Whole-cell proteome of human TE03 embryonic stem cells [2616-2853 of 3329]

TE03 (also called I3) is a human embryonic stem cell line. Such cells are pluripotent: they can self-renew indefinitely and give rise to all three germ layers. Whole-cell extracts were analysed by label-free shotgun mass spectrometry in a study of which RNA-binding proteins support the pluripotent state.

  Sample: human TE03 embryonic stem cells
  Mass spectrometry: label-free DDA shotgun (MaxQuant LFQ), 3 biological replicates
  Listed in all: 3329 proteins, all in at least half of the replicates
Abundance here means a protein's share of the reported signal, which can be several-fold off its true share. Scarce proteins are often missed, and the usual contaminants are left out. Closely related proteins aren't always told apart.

gene name	protein	share (ppm)
NFU1	NFU1 iron-sulfur cluster scaffold homolog, mitochondrial	12
FAHD1	Oxaloacetate tautomerase FAHD1, mitochondrial	12
WDR4	tRNA (guanine-N(7)-)-methyltransferase non-catalytic subunit WDR4	12
MIPEP	Mitochondrial intermediate peptidase	12
DNAJA3	DnaJ homolog subfamily A member 3, mitochondrial	12
MRPL2	Large ribosomal subunit protein uL2m	12
NUDT15	Nucleotide triphosphate diphosphatase NUDT15	12
WASL	Actin nucleation-promoting factor WASL	12
RHPN2	Rhophilin-2	12
SAAL1	Protein SAAL1	12
NSA2	Ribosome biogenesis protein NSA2 homolog	12
KIF22	Kinesin-like protein KIF22	12
CDK7	Cyclin-dependent kinase 7	12
CDK9	Cyclin-dependent kinase 9	12
NDUFA11	NADH dehydrogenase [ubiquinone] 1 alpha subcomplex subunit 11	12
OTUD6B	Deubiquitinase OTUD6B	12
NUCB2	Nucleobindin-2	12
CNOT11	CCR4-NOT transcription complex subunit 11	12
COX17	Cytochrome c oxidase copper chaperone	12
NOL7	U3 small nucleolar RNA-associated protein NOL7	12
SUGP2	SURP and G-patch domain-containing protein 2	12
ARHGEF10	Rho guanine nucleotide exchange factor 10	12
CHD2	Chromodomain-helicase-DNA-binding protein 2	12
SEPTIN8	Septin-8	12
RAB9A	Ras-related protein Rab-9A	12
ARFGAP1	ADP-ribosylation factor GTPase-activating protein 1	12
MTX1	Metaxin-1	12
GAMT	Guanidinoacetate N-methyltransferase	12
OSBPL1A	Oxysterol-binding protein-related protein 1	12
CNN1	Calponin-1	12
PIH1D1	PIH1 domain-containing protein 1	12
PCID2	PCI domain-containing protein 2	12
GUSB	Beta-glucuronidase	12
WDR11	WD repeat-containing protein 11	12
DNAJC17	DnaJ homolog subfamily C member 17	12
POLRMT	DNA-directed RNA polymerase, mitochondrial	12
ZC3H11A	Zinc finger CCCH domain-containing protein 11A	12
PANK4	4'-phosphopantetheine phosphatase	12
ARHGAP17	Rho GTPase-activating protein 17	12
GINS3	DNA replication complex GINS protein PSF3	12
TNPO2	Transportin-2	12
MTA2	Metastasis-associated protein MTA2	12
EXOSC8	Exosome complex component RRP43	12
CLPP	ATP-dependent Clp protease proteolytic subunit, mitochondrial	12
SLC25A22	Mitochondrial glutamate carrier 1	12
ITM2C	Integral membrane protein 2C	12
DMXL1	DmX-like protein 1	12
DTD1	D-aminoacyl-tRNA deacylase 1	12
TFCP2	Alpha-globin transcription factor CP2	12
UBXN6	UBX domain-containing protein 6	12
FADS1	Acyl-CoA (8-3)-desaturase	12
CARS2	Probable cysteine--tRNA ligase, mitochondrial	12
RIC8A	Chaperone Ric-8A	12
TAF6	Transcription initiation factor TFIID subunit 6	12
TPBG	Trophoblast glycoprotein	12
AGRN	Agrin	12
KIAA2013	Uncharacterized protein KIAA2013	12
FSTL1	Follistatin-related protein 1	12
EPB41	Protein 4.1	12
CNOT7	CCR4-NOT transcription complex subunit 7	11
MAPK14	Mitogen-activated protein kinase 14	11
GALK1	Galactokinase	11
WDR45B	WD repeat domain phosphoinositide-interacting protein 3	11
AUH	Methylglutaconyl-CoA hydratase, mitochondrial	11
TARBP2	RISC-loading complex subunit TARBP2	11
ARHGEF16	Rho guanine nucleotide exchange factor 16	11
UBE3A	Ubiquitin-protein ligase E3A	11
WDR46	WD repeat-containing protein 46	11
TRMT1	tRNA (guanine(26)-N(2))-dimethyltransferase	11
DNAAF5	Dynein axonemal assembly factor 5	11
DCK	Deoxycytidine kinase	11
DCLK1	Serine/threonine-protein kinase DCLK1	11
RAB8B	Ras-related protein Rab-8B	11
SREK1	Splicing regulatory glutamine/lysine-rich protein 1	11
HPF1	Histone PARylation factor 1	11
NSUN5	28S rRNA (cytosine-C(5))-methyltransferase	11
PARP4	Protein mono-ADP-ribosyltransferase PARP4	11
CAST	Calpastatin	11
LRRN1	Leucine-rich repeat neuronal protein 1	11
GAK	Cyclin-G-associated kinase	11
LAMB1	Laminin subunit beta-1	11
PPL	Periplakin	11
NUDT16L1	Tudor-interacting repair regulator protein	11
CNOT2	CCR4-NOT transcription complex subunit 2	11
KRR1	KRR1 small subunit processome component homolog	11
PPP1R2/PPP1R2B	Protein phosphatase inhibitor 2	11
UBE4B	Ubiquitin conjugation factor E4 B	11
PCBD1	Pterin-4-alpha-carbinolamine dehydratase	11
UFSP2	Ufm1-specific protease 2	11
TXNDC9	Thioredoxin domain-containing protein 9	11
DR1	Protein Dr1	11
OGFOD1	Prolyl 3-hydroxylase OGFOD1	11
NDUFS6	NADH dehydrogenase [ubiquinone] iron-sulfur protein 6, mitochondrial	11
INCENP	Inner centromere protein	11
TRIP10	Cdc42-interacting protein 4	11
RBM27	RNA-binding protein 27	11
PLBD1	Phospholipase B-like 1	11
UTP18	U3 small nucleolar RNA-associated protein 18 homolog	11
ROCK1	Rho-associated protein kinase 1	11
TTC38	Tetratricopeptide repeat protein 38	11
TMEM126A	Transmembrane protein 126A	11
ARID3A	AT-rich interactive domain-containing protein 3A	11
NELFA	Negative elongation factor A	11
PIGT	GPI-anchor transamidase component PIGT	11
ABCD3	ATP-binding cassette sub-family D member 3	11
SMC5	Structural maintenance of chromosomes protein 5	11
TWF1	Twinfilin-1	11
HAGH	Hydroxyacylglutathione hydrolase, mitochondrial	11
TAX1BP3	Tax1-binding protein 3	11
PLPBP	Pyridoxal phosphate homeostasis protein	11
SAMD4B	Protein Smaug homolog 2	11
DDX56	Probable ATP-dependent RNA helicase DDX56	11
SCD	Stearoyl-CoA desaturase	11
BUB1B	Mitotic checkpoint serine/threonine-protein kinase BUB1 beta	11
MAGEA4	Melanoma-associated antigen 4	11
PPM1F	Protein phosphatase 1F	11
CHD1L	Chromodomain-helicase-DNA-binding protein 1-like	11
DPH2	2-(3-amino-3-carboxypropyl)histidine synthase subunit 2	11
SPAG9	C-Jun-amino-terminal kinase-interacting protein 4	11
MRPS18B	Small ribosomal subunit protein mS40	11
POLR1E	RNA polymerase I subunit E	11
UBL4A	Ubiquitin-like protein 4A	11
HSPA13	Heat shock 70 kDa protein 13	11
CWF19L1	CWF19-like protein 1	11
PURB	Transcriptional regulator protein Pur-beta	10
OSBPL10/OSBPL11	Oxysterol-binding protein-related protein 10	10
LHPP	Phospholysine phosphohistidine inorganic pyrophosphate phosphatase	10
COA7	Cytochrome c oxidase assembly factor 7	10
GPN1	GPN-loop GTPase 1	10
LCK	Tyrosine-protein kinase Lck	10
ARIH1	E3 ubiquitin-protein ligase ARIH1	10
HIP1	Huntingtin-interacting protein 1	10
EIF4EBP1	Eukaryotic translation initiation factor 4E-binding protein 1	10
LCMT1	Leucine carboxyl methyltransferase 1	10
DSCC1	Sister chromatid cohesion protein DCC1	10
ICAM1	Intercellular adhesion molecule 1	10
PARG	Poly(ADP-ribose) glycohydrolase	10
PDK1	[Pyruvate dehydrogenase (acetyl-transferring)] kinase isozyme 1, mitochondrial	10
NECAP2	Adaptin ear-binding coat-associated protein 2	10
PNPLA2	Patatin-like phospholipase domain-containing protein 2	10
NDUFB6	NADH dehydrogenase [ubiquinone] 1 beta subcomplex subunit 6	10
PTRHD1	Putative peptidyl-tRNA hydrolase PTRHD1	10
TARS2	Threonine--tRNA ligase, mitochondrial	10
ANO6	Anoctamin-6	10
MRPS31	Small ribosomal subunit protein mS31	10
ORC4	Origin recognition complex subunit 4	10
ALCAM	CD166 antigen	10
NID1	Nidogen-1	10
AGO1/AGO4	Protein argonaute-1	10
ESF1	ESF1 homolog	10
DST	Dystonin	10
ADPGK	ADP-dependent glucokinase	10
GTF3C3	General transcription factor 3C polypeptide 3	10
DCAF7	DDB1- and CUL4-associated factor 7	10
SLC4A7	Sodium bicarbonate cotransporter 3	10
NDUFB8	NADH dehydrogenase [ubiquinone] 1 beta subcomplex subunit 8, mitochondrial	10
EMC2	ER membrane protein complex subunit 2	10
PIGU	GPI-anchor transamidase component PIGU	9.9
APLP2	Amyloid beta precursor like protein 2	9.9
KIF4A/KIF4B	Chromosome-associated kinesin KIF4A	9.9
CDC42BPB	Serine/threonine-protein kinase MRCK beta	9.8
ELMO2	Engulfment and cell motility protein 2	9.8
NIBAN2	Protein Niban 2	9.8
ALG1	Chitobiosyldiphosphodolichol beta-mannosyltransferase	9.8
RPAP3	RNA polymerase II-associated protein 3	9.8
AK1	Adenylate kinase isoenzyme 1	9.7
ATAD1	Outer mitochondrial transmembrane helix translocase	9.7
KCMF1	E3 ubiquitin-protein ligase KCMF1	9.7
WBP2	WW domain-binding protein 2	9.7
CDS2	Phosphatidate cytidylyltransferase 2	9.6
GATAD2B	Transcriptional repressor p66-beta	9.6
ALG5	Dolichyl-phosphate beta-glucosyltransferase	9.6
UPF2	Regulator of nonsense transcripts 2	9.5
ALG2	Alpha-1,3/1,6-mannosyltransferase ALG2	9.5
GOLT1B	Vesicle transport protein GOT1B	9.5
PPP4R1	Serine/threonine-protein phosphatase 4 regulatory subunit 1	9.5
TMX2	Thioredoxin-related transmembrane protein 2	9.5
GNL2	Nucleolar GTP-binding protein 2	9.5
PRKACA	cAMP-dependent protein kinase catalytic subunit alpha	9.5
GMPPA	Mannose-1-phosphate guanylyltransferase regulatory subunit alpha	9.4
SPC24	Kinetochore protein Spc24	9.4
NIPBL	Nipped-B-like protein	9.4
UNC119B	Protein unc-119 homolog B	9.4
SQLE	Squalene monooxygenase	9.4
THUMPD3	tRNA (guanine(6)-N(2))-methyltransferase THUMP3	9.4
ZNF428	Zinc finger protein 428	9.4
C11orf68	UPF0696 protein C11orf68	9.4
ADPRS	ADP-ribosylhydrolase ARH3	9.4
BRK1	Protein BRICK1	9.3
KYAT1	Kynurenine--oxoglutarate transaminase 1	9.3
NLE1	Notchless protein homolog 1	9.3
SHPK	Sedoheptulokinase	9.3
NMD3	60S ribosomal export protein NMD3	9.3
POLR1A	DNA-directed RNA polymerase I subunit RPA1	9.3
TK1	Thymidine kinase, cytosolic	9.3
MRPS16	Small ribosomal subunit protein bS16m	9.3
DCAF13	DDB1- and CUL4-associated factor 13	9.3
YME1L1	ATP-dependent zinc metalloprotease YME1L1	9.2
FMR1	Fragile X messenger ribonucleoprotein 1	9.2
CCS	Copper chaperone for superoxide dismutase	9.2
PTMS	Parathymosin	9.2
CFDP1	Craniofacial development protein 1	9.2
MORC2	ATPase MORC2	9.2
NSMCE3	Non-structural maintenance of chromosomes element 3 homolog	9.2
ARFGAP2	ADP-ribosylation factor GTPase-activating protein 2	9.1
RIOX1	Ribosomal oxygenase 1	9.1
DAG1	Dystroglycan 1	9
MRPS11	Small ribosomal subunit protein uS11m	9
PELO	Protein pelota homolog	9
CCDC134	Coiled-coil domain-containing protein 134	9
PHAX	Phosphorylated adapter RNA export protein	9
CYP20A1	Cytochrome P450 20A1	9
COG8	Conserved oligomeric Golgi complex subunit 8	8.9
SNX1	Sorting nexin-1	8.9
RAP1A	Ras-related protein Rap-1A	8.9
EXOC5	Exocyst complex component 5	8.9
RHOT1	Mitochondrial Rho GTPase 1	8.9
BEND3	BEN domain-containing protein 3	8.9
ANLN	Anillin	8.9
MEPCE	7SK snRNA methylphosphate capping enzyme	8.9
PDE6D	Retinal rod rhodopsin-sensitive cGMP 3',5'-cyclic phosphodiesterase subunit delta	8.9
NXN	Nucleoredoxin	8.8
EXOC1	Exocyst complex component 1	8.8
LEO1	RNA polymerase-associated protein LEO1	8.8
ERLEC1	Endoplasmic reticulum lectin 1	8.8
LDHD	Probable D-lactate dehydrogenase, mitochondrial	8.8
WASHC2C/WASHC2A	WASH complex subunit 2C	8.8
FANCI	Fanconi anemia group I protein	8.8
CLTCL1	Clathrin heavy chain 2	8.7
MRPL43	Large ribosomal subunit protein mL43	8.7
CMTR1	Cap-specific mRNA (nucleoside-2'-O-)-methyltransferase 1	8.7
CPSF4	Cleavage and polyadenylation specificity factor subunit 4	8.6
KIAA1614	Uncharacterized protein KIAA1614	8.6
YLPM1	YLP motif-containing protein 1	8.6
GNAI1	Guanine nucleotide-binding protein G(i) subunit alpha-1	8.6
EXOC6B	Exocyst complex component 6B	8.6
ALKBH5	RNA demethylase ALKBH5	8.6
TMEM87A	Transmembrane protein 87A	8.5